Sus scrofa RNF40 (E3 ubiquitin protein ligase)

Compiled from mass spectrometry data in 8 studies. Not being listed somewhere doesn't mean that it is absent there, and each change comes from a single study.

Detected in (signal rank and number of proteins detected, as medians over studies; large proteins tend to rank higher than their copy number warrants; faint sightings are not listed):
* granulosa cells | rank 840 of 4300 (1 study)
* endometrium | rank 2000 of 5100 (1 study)
* jejunum | rank 2100 of 3500 (1 study)
* duodenum | rank 2100 of 3500 (1 study)
* pancreatic ductal organoids | rank 3500 of 8300 (1 study)
* liver | rank 3300 of 5600 (1 study)
* pancreas | rank 4000 of 6500 (2 studies, 3500 to 4400)
* anterior pituitary cells | rank 4000 of 6400 (1 study)